## rpn-12 (26S proteasome non-ATPase regulatory subunit 8), Neurospora crassa

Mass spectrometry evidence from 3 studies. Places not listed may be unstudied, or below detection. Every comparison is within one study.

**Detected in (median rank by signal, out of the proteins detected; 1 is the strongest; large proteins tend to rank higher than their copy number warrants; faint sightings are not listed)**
• conidia | no. 810 of 3600 (1 study)
• mycelium | no. 950 of 3600 (1 study)
• cultured cells | no. 1200 of 3200 (2 studies, 900 to 1500)